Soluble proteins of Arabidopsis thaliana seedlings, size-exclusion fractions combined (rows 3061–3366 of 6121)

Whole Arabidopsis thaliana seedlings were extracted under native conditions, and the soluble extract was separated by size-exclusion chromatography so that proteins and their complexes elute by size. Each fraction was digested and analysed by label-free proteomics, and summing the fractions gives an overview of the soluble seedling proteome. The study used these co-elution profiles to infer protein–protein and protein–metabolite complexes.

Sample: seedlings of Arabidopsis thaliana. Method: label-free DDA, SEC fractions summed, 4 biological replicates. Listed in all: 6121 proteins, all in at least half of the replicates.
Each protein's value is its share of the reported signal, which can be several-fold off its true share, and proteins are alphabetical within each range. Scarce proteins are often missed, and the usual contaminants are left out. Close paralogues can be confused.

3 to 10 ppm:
- ABCG36 (ABC transporter G family member 36) [Q9XIE2]
- ACT11 (Actin-11) [P53496]
- AGD5 (ADP-ribosylation factor GTPase-activating protein AGD5) [Q9FL69]
- AIH (Agmatine deiminase) [Q8GWW7]
- AL3 (PHD finger protein ALFIN-LIKE 3) [Q9M2B4]
- ALDH3F1 (Aldehyde dehydrogenase family 3 member F1) [Q70E96]
- ALY2 (THO complex subunit 4B) [Q8L719]
- ALY4 (THO complex subunit 4D) [Q6NQ72]
- AN (C-terminal binding protein AN) [O23702]
- AOC2 (Allene oxide cyclase 2, chloroplastic) [Q9LS02]
- APK2 (Adenylyl-sulfate kinase 2, chloroplastic) [O49196]
- APK3 (Adenylyl-sulfate kinase 3) [Q9SRW7]
- ARD2 (Acireductone dioxygenase 2) [Q8GXE2]
- ASN3 (Asparagine synthetase [glutamine-hydrolyzing] 3) [Q9LFU1]
- ASP4 (Aspartate aminotransferase, cytoplasmic isozyme 2) [P46646]
- At1g15470 (Transducin/WD40 repeat-like superfamily protein) [AT1G15470]
- At1g20540 (Transducin/WD40 repeat-like superfamily protein) [AT1G20540]
- At1g20760 (Calcium-binding EF hand family protein) [AT1G20760]
- At1g22800 (Putative methyltransferase At1g22800, mitochondrial) [O80543]
- At1g23120 (Polyketide cyclase/dehydrase and lipid transport superfamily protein) [AT1G23120]
- At1g24610 (Rubisco methyltransferase family protein) [AT1G24610]
- AT1G25211.1 (F-box family protein)
- AT1G27385 (unknown protein)
- At1g30300 (Metallo-hydrolase/oxidoreductase superfamily protein) [AT1G30300]
- At1g33780 (Protein of unknown function (DUF179)) [AT1G33780]
- At1g48570 (zinc finger (Ran-binding) family protein) [AT1G48570]
- AT1G50570 (Calcium-dependent lipid-binding (CaLB domain) family protein)
- At1g50970 (Vacuolar protein sorting-associated protein 53 B) [F4I7Y2]
- AT1G51160 (SNARE-like superfamily protein)
- AT1G54090.1 (exocyst subunit exo70 family protein D2)
- At1g54780 (UPF0603 protein At1g54780, chloroplastic) [Q9ZVL6]
- At1g55840 (Sec14p-like phosphatidylinositol transfer family protein) [AT1G55840]
- At1g55890 (Small ribosomal subunit protein mS78 (rPPR3a)) [Q9LG23]
- At1g60730 (Probable aldo-keto reductase 5) [Q9ASZ9]
- At1g60770 (Large ribosomal subunit protein mL101 (rPPR4)) [O22714]
- At1g64880 (Ribosomal protein S5 family protein) [AT1G64880]
- At1g66080 (unknown protein) [AT1G66080]
- AT1G67950 (RNA-binding (RRM/RBD/RNP motifs) family protein)
- At1g69030 (BSD domain-containing protein) [AT1G69030]
- AT1G72640 (NAD(P)-binding Rossmann-fold superfamily protein)
- AT1G72880 (Survival protein SurE-like phosphatase/nucleotidase)
- AT1G73090 (unknown protein)
- AT1G77480 (Eukaryotic aspartyl protease family protein)
- At1g77540 (Acetyltransferase At1g77540) [Q9CAQ2]
- At1g77710 (Ubiquitin-fold modifier 1) [Q9CA23]
- AT1G78040 (Pollen Ole e 1 allergen and extensin family protein)
- At1g78820 (EP1-like glycoprotein 1) [Q9ZVA1]
- At2g01755 (unknown protein) [AT2G01755]
- AT2G17240.1 (unknown protein)
- At2g17320 (AT2G17320 protein) [AT2G17320]
- AT2G18740.1 (Small nuclear ribonucleoprotein family protein)
- At2g19790 (AP-4 complex subunit sigma) [O82201]
- At2g19870 (tRNA/rRNA methyltransferase (SpoU) family protein) [AT2G19870]
- At2g20930 (SNARE-like superfamily protein) [AT2G20930]
- At2g21440 (RNA-binding (RRM/RBD/RNP motifs) family protein) [AT2G21440]
- At2g22230 (Thioesterase superfamily protein) [AT2G22230]
- AT2G25355 (PNAS-3 related)
- At2g25605 (unknown protein) [AT2G25605]
- AT2G25910 (3-5 exonuclease domain-containing protein / K homology domain-containing protein / KH domain-containing protein)
- AT2G32170 (S-adenosyl-L-methionine-dependent methyltransferases superfamily protein)
- AT2G37020 (Translin family protein)
- AT2G39725 (LYR family of Fe/S cluster biogenesis protein)
- At2g42710 (Ribosomal protein L1p/L10e family) [AT2G42710]
- At2g43610 (Endochitinase At2g43610) [O22842]
- At3g06610 (DNA-binding enhancer protein-related) [AT3G06610]
- At3g07690 (Glycerol-3-phosphate dehydrogenase [NAD(+)] At3g07690, cytosolic) [Q9S785]
- AT3G08780 (unknown protein)
- AT3G09250 (Nuclear transport factor 2 (NTF2) family protein)
- AT3G09980.1 (Family of unknown function (DUF662))
- AT3G13060 (evolutionarily conserved C-terminal region 5)
- At3g13160 (Small ribosomal subunit protein mS79 (rPPR3b)) [Q9LK57]
- At3g17900 (unknown protein) [AT3G17900]
- At3g18790 (FUNCTIONS IN: molecular_function unknown) [AT3G18790]
- AT3G20720 (unknown protein)
- At3g21360 (Clavaminate synthase-like protein At3g21360) [Q9LIG0]
- At3g23450 (unknown protein) [AT3G23450]
- At3g23620 (Ribosome production factor 2 homolog) [Q9LUG5]
- At3g25940 (TFIIB zinc-binding protein) [AT3G25940]
- At3g28270 (UPF0496 protein At3g28270) [Q9LHD9]
- At3g29010 (Biotin/lipoate A/B protein ligase family) [AT3G29010]
- At3g30841 (Cofactor-independent phosphoglycerate mutase) [AT3G30841]
- AT3G33530 (Transducin family protein / WD-40 repeat family protein)
- At3g46280 (protein kinase-related) [AT3G46280]
- At3g46630 (Protein of unknown function (DUF3223)) [AT3G46630]
- At3g48460 (GDSL esterase/lipase At3g48460) [Q9STM6]
- At3g51890 (Clathrin light chain 3) [F4J5M9]
- At3g51980 (ARM repeat superfamily protein) [AT3G51980]
- AT3G52390 (TatD related DNase)
- AT3G52500.1 (Eukaryotic aspartyl protease family protein)
- AT3G58110.2 (unknown protein)
- At3g58470 (nucleic acid binding) [AT3G58470]
- AT3G61990.1 (S-adenosyl-L-methionine-dependent methyltransferases superfamily protein)
- AT4G00560 (NAD(P)-binding Rossmann-fold superfamily protein)
- At4g01700 (Chitinase family protein) [AT4G01700]
- AT4G03020 (transducin family protein / WD-40 repeat family protein)
- At4g05090 (Putative 3'(2'),5'-bisphosphate nucleotidase, mitochondrial) [Q9M0Y6]
- At4g10110 (RNA-binding (RRM/RBD/RNP motifs) family protein) [AT4G10110]
- At4g10300 (RmlC-like cupins superfamily protein) [AT4G10300]
- At4g13200 (Uncharacterized protein At4g13200, chloroplastic) [Q8LDV3]
- AT4G13350 (NSP (nuclear shuttle protein)-interacting GTPase)
- At4g14100 (Uncharacterized protein At4g14100) [Q67YC9]
- At4g15770 (RNA binding) [AT4G15770]
- At4g20820 (Berberine bridge enzyme-like 18) [Q9SVG5]
- AT4G21445.1 (unknown protein)
- At4g24130 (Protein of unknown function, DUF538) [AT4G24130]
- AT4G28706 (pfkB-like carbohydrate kinase family protein)
- At4g28780 (GDSL esterase/lipase At4g28780) [Q9SVU5]
- AT4G28830 (S-adenosyl-L-methionine-dependent methyltransferases superfamily protein)
- AT4G30480.2 (Tetratricopeptide repeat (TPR)-like superfamily protein)
- AT4G30720.1 (FAD/NAD(P)-binding oxidoreductase family protein)
- At4g31810 (Small ribosomal subunit protein mS47) [Q8RXN4]
- At4g34412 (At4g34412) [AT4G34412]
- At4g34480 (Glucan endo-1,3-beta-glucosidase 7) [Q9M069]
- AT4G36080 (phosphotransferases, alcohol group as acceptor)
- At4g39820 (Tetratricopeptide repeat (TPR)-like superfamily protein) [AT4G39820]
- At4g39880 (Ribosomal protein L23/L15e family protein) [AT4G39880]
- At5g02590 (Tetratricopeptide repeat (TPR)-like superfamily protein) [AT5G02590]
- At5g03370 (acylphosphatase family) [AT5G03370]
- AT5G03660 (Family of unknown function (DUF662))
- AT5G06120 (ARM repeat superfamily protein)
- At5g09450 (Pentatricopeptide repeat-containing protein At5g09450, mitochondrial) [Q94B59]
- AT5G12240 (unknown protein)
- At5g14170 (SWI/SNF complex component SNF12 homolog) [Q9FMT4]
- At5g14600 (S-adenosyl-L-methionine-dependent methyltransferases superfamily protein) [AT5G14600]
- At5g14710 ((thale cress) hypothetical protein) [AT5G14710]
- AT5G15030 (Paired amphipathic helix (PAH2) superfamily protein)
- At5g16040 (Regulator of chromosome condensation (RCC1) family protein) [AT5G16040]
- AT5G17070.1
- AT5G17910.2 (unknown protein)
- At5g20550 (2-oxoglutarate (2OG) and Fe(II)-dependent oxygenase superfamily protein) [AT5G20550]
- At5g27990 (Pre-rRNA-processing protein TSR2, conserved region) [AT5G27990]
- At5g40190 (RNA ligase/cyclic nucleotide phosphodiesterase family protein) [AT5G40190]
- AT5G40660.1 (ATP12 protein-related)
- At5g42470 (BRISC and BRCA1-A complex member 2) [AT5G42470]
- AT5G47950.1 (HXXXD-type acyl-transferase family protein)
- AT5G50680 (SUMO activating enzyme 1B)
- AT5G50700 (hydroxysteroid dehydrogenase 1)
- At5g53070 (Ribosomal protein L9/RNase H1) [AT5G53070]
- AT5G57960.1 (GTP-binding protein, HflX)
- At5g58480 (Glucan endo-1,3-beta-glucosidase 9) [Q9FGH4]
- At5g62290 (Chloride conductance regulatory protein ICln) [Q9LVA7]
- At5g62930 (GDSL esterase/lipase At5g62930) [Q9FM04]
- At5g63440 (UPF0235 protein At5g63440) [Q8GWQ6]
- AT5G64670.1 (Ribosomal protein L18e/L15 superfamily protein)
- At5g65490 (Protein ecdysoneless homolog) [Q9LSM5]
- ATG8A (Autophagy-related protein 8a) [Q8LEM4]
- BCAT6 (Branched-chain-amino-acid aminotransferase 6) [Q9LPM9]
- BGLU15 (Beta-glucosidase 15) [O64879]
- BGLU22 (Beta-glucosidase 22) [Q9C8Y9]
- BGLU25 (Probable inactive beta-glucosidase 25) [O82772]
- BGLU40 (Beta-glucosidase 40) [Q9FZE0]
- BRIX1-2 (Ribosome biogenesis protein BRX1 homolog 2) [Q9C928]
- BSL2 (Serine/threonine-protein phosphatase BSL2) [Q9SJF0]
- CAR7 (Protein C2-DOMAIN ABA-RELATED 7) [Q9SSL1]
- CDC73 (Protein CDC73 homolog) [Q9LJ87]
- CDKF-1 (Cyclin-dependent kinase F-1) [O80345]
- ChlADR1 (NADPH-dependent aldehyde reductase 1, chloroplastic) [Q9FZ42]
- CIB22 (NADH dehydrogenase [ubiquinone] 1 beta subcomplex subunit 9) [Q945M1]
- CML50 (Probable calcium-binding protein CML50) [Q9FYE4]
- CPK4 (Calcium-dependent protein kinase 4) [Q38869]
- CPL1 (RNA polymerase II C-terminal domain phosphatase-like 1) [Q5YDB6]
- CPN60A2 (Chaperonin 60 subunit alpha 2, chloroplastic) [Q56XV8]
- CPSF160 (Cleavage and polyadenylation specificity factor subunit 1) [Q9FGR0]
- CRP1 (Pentatricopeptide repeat-containing protein At5g42310, chloroplastic) [Q8L844]
- CRY2 (Cryptochrome-2) [Q96524]
- CSN6B (COP9 signalosome complex subunit 6b) [Q8W1P0]
- CYP57 (Peptidyl-prolyl cis-trans isomerase CYP57) [Q6Q152]
- CYP83B1 (Cytochrome P450 83B1) [O65782]
- CYP97C1 (Carotene epsilon-monooxygenase, chloroplastic) [Q6TBX7]
- CYS3 (Cysteine proteinase inhibitor 3) [Q41906]
- DBR4 (Double-stranded RNA-binding protein 4) [Q8H1D4]
- DCR (BAHD acyltransferase DCR) [Q9FF86]
- DJA6 (Chaperone protein dnaJ A6, chloroplastic) [Q9SJZ7]
- DLD (D-lactate dehydrogenase [cytochrome], mitochondrial) [Q94AX4]
- ENDO3 (Endonuclease 3) [Q8LDW6]
- ERABP1 (Auxin-binding protein 1) [P33487]
- ERF1-1 (Eukaryotic peptide chain release factor subunit 1-1) [Q39097]
- ERF1-3 (Eukaryotic peptide chain release factor subunit 1-3) [P35614]
- EXO84B (Exocyst complex component EXO84B) [Q9LTB0]
- FBA5 (Fructose-bisphosphate aldolase 5, cytosolic) [O65581]
- FDC2 (Ferredoxin C 2, chloroplastic) [Q9C7Y4]
- FTCD-L (Formiminotransferase cyclodeaminase-like protein) [Q9SKT4]
- FTSH5/FTSH1 (ATP-dependent zinc metalloprotease FTSH 5, chloroplastic) [Q9FH02]
- G6PD3 (Glucose-6-phosphate 1-dehydrogenase 3, chloroplastic) [Q8L743]
- GASA14 (Gibberellin-regulated protein 14) [Q9LFR3]
- GGCT2;2 (Gamma-glutamylcyclotransferase 2-2) [Q84MC1]
- GID8 (Protein GID8 homolog) [Q84WK5]
- GN (ARF guanine-nucleotide exchange factor GNOM) [Q42510]
- HDA19 (Histone deacetylase 19) [O22446]
- HDA5 (Histone deacetylase 5) [Q8RX28]
- HIPL1 (HIPL1 protein) [Q9SSG3]
- HISN5A (Imidazoleglycerol-phosphate dehydratase 1, chloroplastic) [P34047]
- HSFA1D (Heat stress transcription factor A-1d) [Q9LQM7]
- HSP70-8 (Heat shock 70 kDa protein 8) [Q9SKY8]
- I-2 (Protein phosphatase inhibitor 2) [Q9LTK0]
- ILR1 (IAA-amino acid hydrolase ILR1) [P54968]
- JAR1 (Jasmonoyl--L-amino acid synthetase JAR1) [Q9SKE2]
- KPHMT1 (3-methyl-2-oxobutanoate hydroxymethyltransferase 1, mitochondrial) [O82357]
- LEA29 (Late embryogenesis abundant protein 29) [Q9LW12]
- LHCA3 (Photosystem I chlorophyll a/b-binding protein 3-1, chloroplastic) [Q9SY97]
- LPR2 (Multicopper oxidase LPR2) [Q949X9]
- LSM4 (Sm-like protein LSM4) [F4K4E3]
- LSM5 (Sm-like protein LSM5) [Q9FKB0]
- LSM8 (Sm-like protein LSM8) [Q8VYI0]
- LTO1 (Thiol-disulfide oxidoreductase LTO1) [Q8L540]
- LYM1 (LysM domain-containing GPI-anchored protein 1) [Q93ZH0]
- MAEA (Protein MAEA homolog) [Q9M2V9]
- MAP65-2 (65-kDa microtubule-associated protein 2) [Q8LEG3]
- MCM2 (DNA replication licensing factor MCM2) [Q9LPD9]
- MCM4 (DNA replication licensing factor MCM4) [Q0WVF5]
- MCM7 (DNA replication licensing factor MCM7) [P43299]
- MES7 (Methylesterase 7) [O80472]
- MitHPPK/DHPS (Folate synthesis bifunctional protein, mitochondrial) [Q9SZV3]
- MORF1 (Multiple organellar RNA editing factor 1, mitochondrial) [O49429]
- MPPalpha2 (Probable mitochondrial-processing peptidase subunit alpha-2, chloroplastic/mitochondrial) [O04308]
- MSBP2 (Membrane steroid-binding protein 2) [Q9M2Z4]
- MSI1 (Histone-binding protein MSI1) [O22467]
- MSI3 (WD-40 repeat-containing protein MSI3) [O22469]
- MVP1 (Inactive GDSL esterase/lipase-like protein 25) [Q7XA74]
- NAGS1 (Probable amino-acid acetyltransferase NAGS1, chloroplastic) [Q84JF4]
- NFD5 (Small ribosomal subunit protein mS77 (rPPR2)) [Q8LEZ4]
- NFYC9/NFYC3 (Nuclear transcription factor Y subunit C-9) [Q8L4B2]
- NOB1 (RNA-binding NOB1-like protein) [Q9FLL1]
- NRPA2 (DNA-directed RNA polymerase I subunit 2) [F4I366]
- NRPB8A (DNA-directed RNA polymerases II and V subunit 8A) [O81097]
- NSI (GCN5-related N-acetyltransferase 2, chloroplastic) [Q7X9V3]
- NUCL1 (Nucleolin 1) [Q9FVQ1]
- PAC (Protein PALE CRESS, chloroplastic) [Q39089]
- PAE6 (Pectin acetylesterase 6) [Q84JS1]
- PAP12 (Fe(3+)-Zn(2+) purple acid phosphatase 12) [Q38924]
- PAP8 (Purple acid phosphatase 8) [Q8VYZ2]
- PDF1B (Peptide deformylase 1B, chloroplastic/mitochondrial) [Q9FUZ2]
- PEP (RNA-binding KH domain-containing protein PEPPER) [Q9SZH4]
- PER3 (Peroxidase 3) [O23044]
- PER53 (Peroxidase 53) [Q42578]
- PER57 (Peroxidase 57) [Q43729]
- PER59 (Peroxidase 59) [Q39034]
- PES (Pescadillo homolog) [Q9LYK7]
- PGL1 (Probable 6-phosphogluconolactonase 1) [Q9LMX8]
- PGM (Phosphoglycerate mutase-like protein) [Q8GY96]
- PMI1 (Protein PLASTID MOVEMENT IMPAIRED 1) [Q9C8E6]
- PNM1 (Small ribosomal subunit protein mL104 (rPPR9)) [Q9FME4]
- PNP2 (Polyribonucleotide nucleotidyltransferase 2, mitochondrial) [Q9S7G6]
- PORC (Protochlorophyllide reductase C, chloroplastic) [O48741]
- PPR336 (Small ribosomal subunit protein mS86 (rPPR1)) [Q8LE47]
- PRDA1 (Protein PEP-RELATED DEVELOPMENT ARRESTED 1, chloroplastic) [Q1H5E9]
- PRMT3 (Probable protein arginine N-methyltransferase 3) [Q0WVD6]
- PRXQ (Peroxiredoxin Q, chloroplastic) [Q9LU86]
- PUB13 (U-box domain-containing protein 13) [Q9SNC6]
- PUX3 (Plant UBX domain-containing protein 3) [Q9SUG6]
- PYRR (Riboflavin biosynthesis protein PYRR, chloroplastic) [Q9STY4]
- RABA1E (Ras-related protein RABA1e) [O49513]
- RABE1C (Ras-related protein RABE1c) [P28186]
- RABF2B (Ras-related protein RABF2b) [Q9SN68]
- RBCX2 (Chaperonin-like RbcX protein 2, chloroplastic) [Q8L9X2]
- RD19A (Cysteine protease RD19A) [P43296]
- RDL2 (Probable cysteine protease RDL2) [Q9LT77]
- REC3 (Protein REDUCED CHLOROPLAST COVERAGE 3) [F4HZK4]
- RFS2 (Probable galactinol--sucrose galactosyltransferase 2) [Q94A08]
- RH35/RH43 (DEAD-box ATP-dependent RNA helicase 35) [Q9LU46]
- RH47 (DEAD-box ATP-dependent RNA helicase 47, mitochondrial) [Q8W4E1]
- RHD3 (Protein ROOT HAIR DEFECTIVE 3) [P93042]
- RICE1 (Protein RISC-INTERACTING CLEARING 3'-5' EXORIBONUCLEASE 1) [Q9SF21]
- RPA2A (Replication protein A 32 kDa subunit A) [Q9ZQ19]
- RPL34A (Large ribosomal subunit protein eL34z) [Q42351]
- RPL3B (Large ribosomal subunit protein uL3m) [Q9LRN8]
- RPS17B (Small ribosomal subunit protein eS17y) [Q9SJ36]
- RPS25D/RPS25A (Small ribosomal subunit protein eS25x) [Q8GYL5]
- RPS9M (Small ribosomal subunit protein uS9m) [Q8L6Z4]
- RRP41 (Exosome complex component RRP41 homolog) [Q9SP08]
- RSZ22 (Serine/arginine-rich splicing factor RSZ22) [O81126]
- RZ1A (Glycine-rich RNA-binding protein RZ1A) [Q9LIN3]
- S-ACP-DES1 (Stearoyl-[acyl-carrier-protein] 9-desaturase 1, chloroplastic) [Q9LF04]
- SCPL50 (Serine carboxypeptidase-like 50) [Q9M9Q6]
- SDR2b (Short-chain dehydrogenase/reductase 2b) [Q9ZUH5]
- SEC221 (25.3 kDa vesicle transport protein SEC22-1) [Q94AU2]
- SKIP (SNW/SKI-interacting protein) [O80653]
- SNX1 (Sorting nexin 1) [Q9FG38]
- SR (Serine racemase) [Q2PGG3]
- STY46 (Serine/threonine-protein kinase STY46) [F4JTP5]
- SVR1 (Putative ribosomal large subunit pseudouridine synthase SVR1, chloroplastic) [Q8L960]
- SWA2 (Protein SLOW WALKER 2) [F4IDC2]
- TFCC (Tubulin-folding cofactor C) [Q9SMR2]
- TIF4A-3 (Eukaryotic initiation factor 4A-3) [Q9CAI7]
- TIM9 (Mitochondrial import inner membrane translocase subunit TIM9) [Q9XGX9]
- TL20.3 (Thylakoid lumenal protein TL20.3, chloroplastic) [Q8H1Q1]
- TMK4 (Receptor-like kinase TMK4) [Q9LK43]
- TOL9 (TOM1-like protein 9) [Q8L860]
- TPR2 (Topless-related protein 2) [Q9LRZ0]
- U2B'' (U2 small nuclear ribonucleoprotein B'') [O22922]
- UBC23 (Probable ubiquitin-conjugating enzyme E2 23) [Q9ZVX1]
- UGE2 (UDP-glucose 4-epimerase 2) [Q9T0A7]
- UGT71D1 (UDP-glycosyltransferase 71D1) [O82383]
- UGT76C1 (UDP-glycosyltransferase 76C1) [Q9FI99]
- UGT76C4 (UDP-glycosyltransferase 76C4) [Q9FI98]
- UGT86A2 (UDP-glycosyltransferase 86A2) [Q9ZUV0]
- UGT89B1 (Flavonol 3-O-glucosyltransferase UGT89B1) [Q9C9B0]
- URE (Urease) [Q9SR52]
- VPS25 (Vacuolar protein sorting-associated protein 25) [Q8VZC9]
- VPS26B (Vacuolar protein sorting-associated protein 26B) [Q9T091]
- VPS35A (Vacuolar protein sorting-associated protein 35A) [Q7X659]
- VTI11 (Vesicle transport v-SNARE 11) [Q9SEL6]
- XI-2 (Myosin-6) [Q9LKB9]
- XPO1B (Protein EXPORTIN 1B) [F4IZR5]
- XTH7 (Probable xyloglucan endotransglucosylase/hydrolase protein 7) [Q8LER3]
- ZFWD2 (Zinc finger CCCH domain-containing protein 63) [Q9FNZ1]